Mus musculus Q8K1L6 Uncharacterized protein C16orf74 homolog

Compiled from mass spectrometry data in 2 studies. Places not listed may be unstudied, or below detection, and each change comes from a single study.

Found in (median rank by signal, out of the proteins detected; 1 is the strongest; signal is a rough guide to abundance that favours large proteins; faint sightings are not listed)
corpus callosum [rank 1800 of 4500 (1 study)]

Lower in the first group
lysolecithin lesion at 7 dpi vs no injection — corpus callosum of mice — quantified only in 0 dpi control (n=4)
lysolecithin lesion at 14 dpi vs no injection — corpus callosum of mice — quantified only in 0 dpi control (n=5)

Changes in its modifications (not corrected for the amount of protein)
T79 phosphorylation (Q8K1L6): Fgfr2 lacking exon 18 vs full-length Fgfr2 — mouse NMuMG mammary epithelial cells stably expressing the indicated construct — quantified only in Fgfr2-FL (n=4)